Title: Phospholipids in human A549 cells after NRF2 knockdown with Neh4/5-mutant NRF2 rescue

The Neh4 and Neh5 domains of NRF2 bind the histone acetyltransferases CBP and p300, and mutating them blocks this coactivator interaction. The study found that this interaction is needed for NRF2-driven glutathione accumulation but, contrary to the usual view, not for NRF2-dependent growth. A549 lung cancer cells carrying a doxycycline-inducible shRNA against endogenous NRF2 and a Neh4/5-mutant NRF2 rescue construct were treated with 2.5 ng/ml doxycycline for 48 hours or left untreated. Phosphatidylcholine and phosphatidylethanolamine species were quantified by targeted flow-injection tandem mass spectrometry.

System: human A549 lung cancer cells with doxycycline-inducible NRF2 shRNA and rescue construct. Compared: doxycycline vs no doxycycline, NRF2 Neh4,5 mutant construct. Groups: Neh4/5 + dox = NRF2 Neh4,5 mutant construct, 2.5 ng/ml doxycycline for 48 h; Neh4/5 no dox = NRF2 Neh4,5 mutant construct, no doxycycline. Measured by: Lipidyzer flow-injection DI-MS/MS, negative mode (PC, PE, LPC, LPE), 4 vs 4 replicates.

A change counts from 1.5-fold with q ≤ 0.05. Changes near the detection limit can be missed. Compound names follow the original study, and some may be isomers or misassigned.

Of 334 compounds tested, none was higher and 3 lower in “Neh4/5 + dox” than in “Neh4/5 no dox”.

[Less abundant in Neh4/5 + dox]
Compound	Fold	Replicates agreeing	q
PE O-16:0_22:2	1.8×	4/4	0.0001
PE O-16:0_20:1	1.6×	4/4	0.03
PE O-16:0_22:1	1.5×	4/4	0.03

The species that fall, PE O-16:0_22:2, PE O-16:0_20:1 and PE O-16:0_22:1, are ether-linked phosphatidylethanolamines with a 16:0 alkyl chain and a 20- or 22-carbon partner chain.